**Homo sapiens DDB1- and CUL4-associated factor 11 (DCAF11) [Q8TEB1]**

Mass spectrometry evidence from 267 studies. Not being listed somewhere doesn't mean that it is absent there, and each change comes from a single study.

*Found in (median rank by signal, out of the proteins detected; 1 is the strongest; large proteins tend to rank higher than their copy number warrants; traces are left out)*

- reticulocytes: rank 320 of 1200 (1 study)
- bone marrow reticulocytes: rank 410 of 1700 (1 study)
- vertebra bone marrow: rank 810 of 5400 (1 study)
- pelvis bone marrow: rank 880 of 5500 (1 study)
- pelvis: rank 880 of 5400 (1 study)
- skull: rank 1000 of 5100 (1 study)
- vertebra: rank 1200 of 5700 (1 study)
- blood: rank 1000 of 3400 (1 study)
- skull bone marrow: rank 1300 of 4300 (1 study)
- kidney: rank 1700 of 6400 (1 study)
- hepatocytes: rank 1600 of 3800 (6 studies, 1600 to 1700)
- NCI-H1975 cells: rank 2400 of 7900 (1 study)
- LX-2 cells: rank 2400 of 7300 (2 studies, 1800 to 3100)
- liver: rank 2100 of 4800 (16 studies, middle half 1800 to 2500)
- ovarian tumor: rank 2800 of 8100 (2 studies, 510 to 5000)
- primary hepatocytes: rank 2300 of 5400 (2 studies, 1900 to 2600)
- Jurkat cells: rank 2700 of 7500 (7 studies, 2000 to 4600)
- lymphoma cell lines: rank 3100 of 9100 (1 study)
- HepG2 cells: rank 2900 of 7400 (14 studies, middle half 2600 to 3300)
- BT-20 cells: rank 3100 of 8100 (1 study)
- LS180 cells: rank 3600 of 11000 (1 study)
- soleus muscle: rank 2100 of 3600 (1 study)
- colorectal cancer organoids: rank 2800 of 6400 (1 study)
- SW1463 cells: rank 3400 of 8600 (1 study)
- jejunal enterocytes: rank 2800 of 6200 (1 study)
- DAOY cells: rank 3100 of 7000 (1 study)
- U937 cells: rank 3100 of 7300 (1 study)
- SK-MEL-147 cells: rank 3300 of 8000 (1 study)
- LPS141 cells: rank 3400 of 8200 (1 study)
- NCI-H2030 cells: rank 3000 of 6200 (1 study)
- BT-474 cells: rank 3400 of 8000 (2 studies, 2700 to 4100)
- OCI-Ly1 cells: rank 3400 of 7900 (1 study)
- monocyte-derived mature dendritic cells (Homo sapiens with Human alphaherpesvirus 1): rank 2400 of 3900 (1 study)
- SK-MEL-2 cells: rank 3400 of 8000 (1 study)
- jejunal mucosa: rank 3100 of 6400 (1 study)
- A431 cells: rank 3500 of 7900 (1 study)
- exocrine pancreas: rank 3200 of 6700 (1 study)
- KBM-7 cells: rank 3400 of 7500 (1 study)
- skeletal muscle: rank 2600 of 4400 (2 studies, 2500 to 2700)
- mammary xenograft tumor (Homo sapiens with Mus musculus): rank 3600 of 8100 (1 study)
- MDA-MB-468 cells: rank 4200 of 11000 (1 study)
- MCF-7 cells: rank 3400 of 7200 (13 studies, middle half 3100 to 3600)
- T cells: rank 2900 of 5100 (1 study)
- BLM cells: rank 3500 of 7700 (1 study)
- NCI-H1568 cells: rank 3400 of 7200 (1 study)
- Merkel cell carcinoma xenograft tumor (Homo sapiens with Mus musculus): rank 4200 of 11000 (1 study)
- H441 cells: rank 3600 of 7600 (1 study)
- metastatic pancreatic ductal adenocarcinoma tumor: rank 3400 of 7000 (1 study)
- hepatocyte spheroids: rank 2500 of 3700 (1 study)
- HEK293 Flp-In cells: rank 3800 of 8400 (1 study)
- jejunal enteroids: rank 3500 of 6700 (1 study)
- LNCaP cells: rank 3400 of 6300 (5 studies, 1600 to 4700)
- KM12SM cells: rank 3500 of 6700 (1 study)
- HT-29 cells: rank 4100 of 9100 (3 studies, 4000 to 4800)
- neutrophils: rank 2700 of 3900 (2 studies, 2000 to 3500)
- BT-549 cells: rank 3800 of 7500 (1 study)
- 1321N1 cells: rank 4500 of 11000 (1 study)
- hCMEC/D3 cells: rank 3200 of 5500 (2 studies, 1500 to 5000)
- pancreatic neuroendocrine neoplasm: rank 3700 of 7000 (1 study)
- JeKo-1 cells: rank 3300 of 5500 (1 study)
- OPM-2 cells: rank 4000 of 8100 (1 study)
- embryoid bodies: rank 4400 of 9500 (1 study)
- T-REx-293 cells: rank 4200 of 8900 (1 study)
- Ramos cells: rank 3700 of 6700 (2 studies, 3500 to 3900)
- adrenal gland: rank 3800 of 6900 (2 studies, 3200 to 4300)
- HL-60 cells: rank 3400 of 5600 (2 studies)
- cerebral organoids: rank 3800 of 6800 (2 studies, 3500 to 4100)
- GAMG cells: rank 3800 of 7000 (2 studies, 3500 to 4100)
- iPSC-derived cardiomyocytes: rank 4800 of 11000 (1 study)
- HCT116 cells: rank 3900 of 7000 (6 studies, 2900 to 5900)
- Ewing sarcoma cells: rank 4000 of 7300 (1 study)
- LS174T cells: rank 3600 of 6000 (1 study)
- SK-N-BE(2) cells: rank 4100 of 7600 (1 study)
- pancreatic islets: rank 3900 of 6900 (1 study)
- LP-1 cells: rank 4200 of 8100 (1 study)
- KM12C cells: rank 3900 of 6800 (1 study)
- sperm: rank 3900 of 6800 (2 studies, 2800 to 5000)
- blood neutrophils: rank 3300 of 5000 (1 study)
- HAP1 cells: rank 4100 of 7600 (5 studies, 3300 to 5500)
- SaOS-2 cells: rank 4000 of 7000 (1 study)
- interventricular septum: rank 3500 of 5400 (1 study)
- kidney tubules: rank 3400 of 5000 (1 study)
- NCI-H929 cells: rank 4400 of 8500 (1 study)
- prostate cancer cells: rank 4700 of 9600 (1 study)
- right atrium: rank 3500 of 5300 (1 study)
- MDA-MB-231 cells: rank 4700 of 9300 (4 studies, 2100 to 6000)
- leukemic stem/progenitor cells: rank 4300 of 7800 (1 study)
- 22Rv1 cells: rank 4000 of 6700 (3 studies, 4000 to 4900)
- left ventricle: rank 3800 of 6100 (2 studies, 3100 to 4500)
- LS1034 cells: rank 4300 of 7900 (1 study)
- thoracic aorta: rank 4000 of 6800 (1 study)
- VL-17A cells: rank 3800 of 6100 (1 study)
- A549 cells (Homo sapiens with Influenza A virus): rank 4600 of 8800 (2 studies, 4400 to 4900)
- bone marrow plasma cells: rank 3800 of 5900 (1 study)
- brain organoids (Homo sapiens with Oropouche virus): rank 3600 of 5200 (1 study)
- NCI-H292 cells: rank 3800 of 6000 (1 study)
- medulloblastoma tumor: rank 4600 of 8300 (1 study)
- MV4-11 cells: rank 4600 of 8400 (2 studies, 4200 to 5000)
- JJN-3 cells: rank 4700 of 8400 (1 study)
- RKO cells: rank 4300 of 7300 (3 studies, 3800 to 4500)
- COR-L24 cells: rank 4700 of 8500 (1 study)
- induced pluripotent stem cells: rank 4500 of 7900 (10 studies, middle half 4300 to 4800)
- prostate cancer organoids: rank 4300 of 7100 (1 study)
- exocrine pancreas parenchyma: rank 3900 of 5900 (1 study)
- peripheral blood mononuclear cells: rank 4100 of 6500 (2 studies, 4000 to 4300)
- TEX cells: rank 4200 of 6800 (1 study)
- iPSC-derived dopaminergic neurons: rank 4800 of 8800 (1 study)
- mobilized peripheral blood CD34+ cells: rank 4700 of 8300 (1 study)
- T-ALL cells: rank 4500 of 7500 (1 study)
- HEK293T cells: rank 4700 of 8000 (10 studies, middle half 4300 to 5100)
- TT cells: rank 4700 of 8100 (1 study)
- choroid plexus organoids: rank 4200 of 6300 (1 study)
- pancreatic cancer cells: rank 4400 of 7000 (2 studies, 3800 to 5000)
- head and neck squamous cell carcinoma tumor: rank 5100 of 9200 (1 study)
- cultured cancer cells: rank 4800 of 8300 (1 study)
- Flp-In T-REx 293 cells: rank 4800 of 8300 (1 study)
- D283 Med cells: rank 5200 of 9600 (1 study)
- NALM-6 cells: rank 4800 of 8100 (1 study)
- HEK293 cells: rank 4500 of 7100 (13 studies, middle half 3800 to 5100)
- Caco-2 cells: rank 4400 of 6800 (3 studies, 3200 to 4600)
- THP-1 cells: rank 4300 of 6400 (3 studies, 4200 to 4400)
- medulloblastoma: rank 4700 of 7700 (2 studies, 4500 to 4900)
- U2OS cells: rank 4700 of 7700 (4 studies, 3500 to 6500)
- Flp-In 293 cells: rank 4700 of 7700 (1 study)
- myocardium: rank 4200 of 6000 (1 study)
- Huh7 cells: rank 4900 of 8200 (5 studies, 4800 to 6800)
- Ishikawa cells: rank 4500 of 6800 (1 study)
- breast tumor: rank 4400 of 6700 (1 study)
- K562 cells: rank 4700 of 7700 (7 studies, 3100 to 5300)
- umbilical vein endothelial cells: rank 4400 of 6500 (1 study)
- DLD-1 cells: rank 5100 of 8900 (3 studies, 3800 to 5400)
- GP2d cells: rank 4400 of 6700 (1 study)
- Caco-2 cells (Homo sapiens with Severe acute respiratory syndrome coronavirus 2): rank 4700 of 7400 (1 study)
- cortical organoids: rank 4200 of 6100 (1 study)
- microglia: rank 4600 of 7200 (1 study)
- SW620 cells: rank 4800 of 7900 (1 study)
- HaCaT cells: rank 5200 of 9000 (2 studies, 4700 to 5600)
- cervical squamous cell carcinoma cells: rank 4400 of 6300 (1 study)
- SW480 cells: rank 5000 of 8500 (3 studies, 4900 to 5100)
- prefrontal cortex: rank 5100 of 8500 (1 study)
- synovial membrane: rank 4600 of 7000 (1 study)
- 293T cells (Homo sapiens with Severe acute respiratory syndrome coronavirus 2): rank 4800 of 7600 (1 study)
- MM.1S cells: rank 4800 of 7600 (2 studies, 4500 to 5100)
- 293T cells: rank 4800 of 7600 (1 study)
- osteoblasts: rank 4700 of 7100 (1 study)
- skin organoid epidermis: rank 4700 of 7100 (1 study)
- kidney tubulointerstitium: rank 4600 of 6800 (1 study)
- retinal pigment epithelium: rank 4700 of 7100 (1 study)
- Huh7 cells (Homo sapiens with Severe acute respiratory syndrome coronavirus 2): rank 4900 of 7600 (1 study)
- LNCaP AI cells: rank 4600 of 6700 (1 study)
- Huh7 cells (Homo sapiens with SARS coronavirus): rank 4500 of 6500 (1 study)
- induced neurons: rank 4900 of 7600 (1 study)
- PC-3 cells: rank 4900 of 7500 (4 studies, 2600 to 5600)
- A549 cells: rank 5000 of 7900 (6 studies, 4100 to 6200)
- PSN1 cells: rank 5400 of 8900 (1 study)
- HMy2.C1R cells: rank 5000 of 7700 (1 study)
- SK-MEL-28 cells: rank 5900 of 11000 (1 study)
- foreskin fibroblasts: rank 5400 of 8800 (1 study)
- SNU-C5 cells: rank 5100 of 8000 (1 study)
- SNU-C5 cells (Homo sapiens with Escherichia coli): rank 5500 of 9100 (1 study)
- bone marrow mesenchymal stem cells: rank 4800 of 7100 (1 study)
- trophectoderm-like cells: rank 5400 of 8600 (1 study)
- Calu-3 cells (Homo sapiens with Severe acute respiratory syndrome coronavirus 2): rank 5000 of 7400 (1 study)
- Calu-3 cells: rank 5000 of 7400 (1 study)
- melanoma cells: rank 5000 of 7400 (1 study)
- RC-K8 cells: rank 5200 of 7800 (1 study)
- glioma stem cells: rank 5400 of 8500 (2 studies, 4700 to 6100)
- WM239A cells: rank 5000 of 7200 (1 study)
- MEG-01 cells: rank 5100 of 7400 (1 study)
- lung: rank 5900 of 9800 (2 studies, 5300 to 6400)
- embryonic stem cells: rank 5600 of 8900 (3 studies, 4300 to 5600)
- kidney tubular epithelial cells: rank 5700 of 9200 (1 study)
- ARPE-19 cells: rank 5500 of 8300 (1 study)
- SH-SY5Y cells: rank 5800 of 9400 (4 studies, 5600 to 6100)
- NCI-H660 cells: rank 5900 of 9500 (1 study)
- PANC-1 cells: rank 5800 of 8600 (1 study)
- colorectal tumor: rank 6800 of 10000 (1 study)

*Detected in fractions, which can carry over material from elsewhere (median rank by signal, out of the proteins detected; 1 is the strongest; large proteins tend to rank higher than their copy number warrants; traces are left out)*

- PC-3 cells, extracellular vesicles: rank 1100 of 3600 (1 study)

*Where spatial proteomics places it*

- cytosol: U2OS cells, NCI-H2009 cells, HEK293 cells, SGBS preadipocytes
- cytosol, including cytoskeleton: HCC827 cells, NCI-H322 cells, U251 cells

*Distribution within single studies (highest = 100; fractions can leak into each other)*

- hepatocytes 100, liver sinusoidal endothelial cells 5, Kupffer cells 5, hepatic stellate cells 2
- HepG2 cells 100, HuH-1 cells 46, SNU-387 cells 35, Huh7 cells 34, down to HLE cells 9
- NCI-H2030 cells 100, MCF7 cells 97, NCI-H1975 cells 68, Jurkat cells 62, down to BLM cells 31
- LNCaP cells 100, Jurkat cells 60, HepG2 cells 50, MCF7 cells 31, down to A549 cells 9
- bone marrow reticulocytes 100, reticulocytes 95, red blood cells 9

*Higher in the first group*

- FACS-sorted erythroid cells from in vitro differentiation of human CD34+ hematopoietic stem and progenitor cells; polychromatophilic stage vs late basophilic stage: 1.6× (n=4)
- CD34-positive hematopoietic stem cells from mobilized peripheral blood of healthy donors, expanded in vitro; 14 days on 2D polystyrene vs day 0: 1.5× (n=4)
- human hematopoietic stem cells cultured ex vivo; day 11 vs day 7 of culture: 5.9× (n=4)
- induced hepatocytes differentiated from human iPSCs in culture vs human induced pluripotent stem cells; induced hepatocytes vs iPSCs, both control: 1.5× (n=5)
- human induced pluripotent stem cells 201B7 vs human dermal fibroblasts HDF1388 in culture; iPSC 201B7 vs parental dermal fibroblasts: 3.7× (n=3)
- immortalized human KM155C25 skeletal muscle satellite cells; differentiation day 3 (72 h) vs proliferating myoblasts (day -1): 1.3× (n=3)
- immortalized human KM155C25 skeletal muscle satellite cells; differentiation day 4 (96 h) vs proliferating myoblasts (day -1): 1.4× (n=3)
- human LNCaP prostate cancer cells vs human RWPE-1 benign prostate epithelial cells; LNCaP prostate cancer cells vs benign RWPE-1 cells, both in MEM: 1.6× (n=3)
- human LNCaP cells grown in charcoal-stripped serum medium; 10 nM R1881 vs ethanol vehicle: 1.5× (n=3)
- human ReNcell neural stem cells differentiated into neurons; day 3 vs day 0 of neuronal induction, 2D culture: 1.5× (n=2)
- human ReNcell neural stem cells differentiated into neurons; day 8 vs day 0 of neuronal induction, 2D culture: 1.4× (n=2)
- human ReNcell neural stem cells differentiated into neurons; day 18 vs day 0 of neuronal induction, 2D culture: 1.4× (n=2)
- human ReNcell neural stem cells differentiated into neurons; day 3 vs day 0 of neuronal induction, 3D culture: 1.4× (n=2)
- human naive pluripotent stem cells differentiated in 2D culture toward trophectoderm; 2% DMSO vs N2B27 medium without DMSO: 1.6×

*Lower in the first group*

- human 22Rv1 prostate cancer cells; PeS-9 (4 µM, 48 h) vs DMSO vehicle: 1.8× (n=3)
- human ASC/TERT1 adipose-derived mesenchymal stem cells carrying an empty vector; osteogenic induction for 14 days vs growth medium (day 0), mock control cells: 3× (n=3)
- brain organoids derived from human induced pluripotent stem cells; prototypic OROV BeAn infection vs mock: 1.6× (n=3)
- human Caco-2 cells; TNFa-mix vs untreated: 1.7× (n=6)
- 10-week cortical organoids differentiated from human induced pluripotent stem cells vs human induced pluripotent stem cells (UCLiOO017-A-1 line); cortical organoids (IDMA medium) vs undifferentiated iPSCs: 1.6× (n=3)
- 10-week cortical organoids differentiated from human induced pluripotent stem cells vs human induced pluripotent stem cells (UCLiOO017-A-1 line); cortical organoids (BrainPhys medium) vs undifferentiated iPSCs: 5.8× (n=3)
- cultured human cells; covalent PIN1 inhibitor CL41 vs DMSO: 1.7× (n=2)
- human HCT-116 colon cancer cells; CB039 (24 h) vs DMSO: 1.5× (n=4)
- human Hep3B hepatoma cells with endogenous PNPLA3 (HiBiT-tagged); PNPLA3-I148M vs wild-type PNPLA3, both treated with oleic acid for 16 h: 1.3× (n=8)
- H9 human embryonic stem cells differentiating into induced neurons by NGN2 induction; day 6 vs day 0 of neuronal differentiation: 1.5× (n=2)
- H9 human embryonic stem cells differentiating into induced neurons by NGN2 induction; day 12 vs day 0 of neuronal differentiation: 1.4× (n=2)
- human iPSC-derived cardiomyocytes; day 60 vs day 5 of maturation, cTnC D65A mutant: quantified only in D65A day 5 (n=3)
- human iPSC-derived endothelial cells vs human induced pluripotent stem cells; iPSC-derived endothelial cells (day 21) vs undifferentiated iPSCs: 2.6× (n=3)
- human KOLF2.1J iPSCs differentiated into neurons in culture; day 7 of neuronal differentiation vs undifferentiated iPSCs: 2.1× (n=5)
- human KOLF2.1J iPSCs differentiated into neurons in culture; day 10 of neuronal differentiation vs undifferentiated iPSCs: 1.8× (n=5)
- human KOLF2.1J iPSCs differentiated into neurons in culture; day 14 of neuronal differentiation vs undifferentiated iPSCs: 1.8× (n=5)
- human KOLF2.1J iPSCs differentiated into neurons in culture; day 21 of neuronal differentiation vs undifferentiated iPSCs: 1.9× (n=5)
- human KOLF2.1J iPSCs differentiated into neurons in culture; day 28 of neuronal differentiation vs undifferentiated iPSCs: 1.6× (n=5)
- human Ff-I01 iPSCs differentiated into hepatocyte-like cells in 2D culture; day 17 of differentiation vs day 0 iPSCs: 2× (n=2)
- human Ff-I01 iPSCs differentiated into hepatocyte-like cells in 2D culture; day 21 of differentiation vs day 0 iPSCs: 1.8× (n=3)
- liver tissue from patients with hepatocellular carcinoma; hepatocellular carcinoma tumor vs adjacent non-tumor tissue: 3× (n=124)
- formalin-fixed paraffin-embedded liver tissue from patients with hepatocellular carcinoma; lymphocyte-rich hepatocellular carcinoma vs adjacent normal tissue: 1.9× (n=13)
- immune cell-depleted cell pellets (tumor, hepatocyte and stromal cells) from liver tissue of patients with hepatocellular carcinoma; hepatocellular carcinoma tumor vs adjacent non-tumorous liver: 1.9× (n=29)
- human MCF7 breast cancer cells; tamoxifen-resistant (TAMR) vs parental, both serum-starved and unstimulated: 1.5× (n=3)
- human erythrocytes isolated from peripheral blood vs human circulating reticulocytes isolated from peripheral blood; erythrocytes vs circulating reticulocytes: 8.3× (n=4)
- human SU-DHL-6 diffuse large B cell lymphoma cells; EZH2 inhibitor vs DMSO: 1.8× (n=4)
- human THP-1 cells; Semliki Forest virus infection vs mock: 1.8× (n=4)
- human U937 promonocytic cells; DON vs untreated: 1.3× (n=3)

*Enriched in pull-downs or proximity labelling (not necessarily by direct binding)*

- anti-HA pull-downs from human cultured cells arrested in mitosis with nocodazole and treated with BI-2536; PLK1-3HA pull-down vs control pull-down: 13× (n=6)
- pull-downs with recombinant K57A-Rlig1 from lysates of human HEK293 Rlig1-knockout cells vs pull-downs with beads alone from lysates of human HEK293 Rlig1-knockout cells; K57A-Rlig1 pull-down vs bead control, menadione-treated cells: 3.5× (n=3)
- anti-GFP pull-downs from human HEK293T cells transiently expressing GFP-fusion proteins; GFP-TRIB3 pull-down vs GFP alone: 6.6× (n=3)
- anti-GFP pull-downs from human HEK293T cells transiently expressing GFP-fusion proteins; GFP-TRIB3 C-terminal deletion pull-down vs GFP alone: 8.6× (n=3)
- anti-FLAG pull-downs from human HEK293T cells; FLAG-USP19 pull-down vs FLAG-MXRA8 pull-down: 2.3× (n=4)
- anti-GFP pull-downs from nuclear extracts of human MOLM13 cells expressing Menin-GFP; Menin-GFP pull-down vs control beads, untreated: quantified only in Menin-GFP (n=2)
- nuclear extract pull-downs from human MV4-11 cells expressing doxycycline-induced Menin-GFP; Menin-GFP pull-down vs control agarose beads, untreated cells: quantified only in Menin-GFP (n=3)
- nuclear extract pull-downs from human MV4-11 cells expressing doxycycline-induced Menin-GFP; Menin-GFP pull-down vs control agarose beads, VTP-50469 treated cells: quantified only in VTP Menin-GFP (n=3)
- StrepTactin pull-downs from in vitro translation reactions in rabbit reticulocyte lysate; TwinStrep-CCT1 pull-down vs mock translation: quantified only in CCT1 bait (n=3)
- StrepTactin pull-downs from in vitro translation reactions in rabbit reticulocyte lysate; TwinStrep-CCT3 pull-down vs mock translation: quantified only in CCT3 bait (n=3)
- StrepTactin pull-downs from in vitro translation reactions in rabbit reticulocyte lysate; TwinStrep-CCT3 vs 3xFLAG-CCT3, StrepTactin pull-downs: quantified only in CCT3 bait (n=3)
- anti-HA pull-downs from human SH-SY5Y cells stably expressing HA-FLAG-tagged proteins; HA-FLAG-CCNF pull-down vs HA-FLAG-TBC1D7 pull-down: quantified only in CCNF bait (n=3)
- anti-FLAG pull-downs from human SW620 colon cancer cells; Flag-Tet2CD pull-down vs empty vector pull-down: quantified only in SW620 Tet2CD (n=3, technical repeats)

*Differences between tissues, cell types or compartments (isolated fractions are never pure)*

- Homo sapiens CD4+ T cells; nucleus vs cytosol, resting cells: 2× lower (n=3)
- Homo sapiens; hepatic stellate cells vs hepatocytes: 56× lower (n=3)
- Homo sapiens; HepG2 cells vs PH5CH hepatocytes: 5.9× higher (n=3)
- Homo sapiens; liver sinusoidal endothelial cells vs hepatocytes: 19× lower (n=3)

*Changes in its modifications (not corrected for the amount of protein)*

- S147 phosphorylation (Q8TEB1): human BT-474 cells; 10% serum (10 min) vs untreated: 2.9× lower (n=4)
- S147 phosphorylation (Q8TEB1): human HaCaT cells; 10% serum (10 min) vs untreated: 2.6× higher (n=4)
- S7 phosphorylation (Q8TEB1): human HaCaT cells; 10% serum (10 min) vs untreated: 6× higher (n=4)
- S7 phosphorylation (Q8TEB1): human ML-1 cells; 10% serum (10 min) vs untreated: 31× higher (n=4)